## UGT89B1 (Flavonol 3-O-glucosyltransferase UGT89B1) in Arabidopsis thaliana [Q9C9B0]

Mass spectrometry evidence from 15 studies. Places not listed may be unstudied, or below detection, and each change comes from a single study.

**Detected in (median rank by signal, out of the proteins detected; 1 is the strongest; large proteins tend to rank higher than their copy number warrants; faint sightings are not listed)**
* seed	no. 1900 of 7800 (1 study)
* dry seed	no. 1900 of 2800 (1 study)
* seedling	no. 2900 of 5400 (6 studies, 2200 to 4000)
* root	no. 4100 of 7100 (4 studies, 3000 to 4400)

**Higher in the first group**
* 300 mM mannitol vs control, 24 h — roots of Arabidopsis thaliana Col-0 seedlings — 2.5× (n=4)
* Cvi-0 vs Col-0, imbibed seeds, monosomal fraction — seeds of Arabidopsis thaliana accession Cvi-0 vs seeds of Arabidopsis thaliana accession Col-0 — 2.3× (n=3)
* 150 mM NaCl for 2 days vs untreated, in Col-0 — seedlings of Arabidopsis thaliana Col-0 — 2.9× (n=3)
* nitrogen starvation vs control with nitrogen — Arabidopsis thaliana Col-0 plants — 1.7× (n=4)
* nitrogen starvation vs control with nitrogen, in atg5 knockout — Arabidopsis thaliana plants — 2.4× (n=4)
* nitrogen starvation vs control with nitrogen, in atg7 knockout — Arabidopsis thaliana plants — 3.2× (n=4)
* nitrogen starvation vs control with nitrogen, in atg8 nine-gene mutant — Arabidopsis thaliana plants — 2.2× (n=4)

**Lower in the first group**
* 10 mM KNO3 vs 1 mM KNO3, in anac mutant — roots of 11-day-old Arabidopsis thaliana seedlings — 2× (n=3)
* heterozygous uS10c deletion vs wild type — 3-day-old Arabidopsis thaliana seedlings — 2.9× (n=3)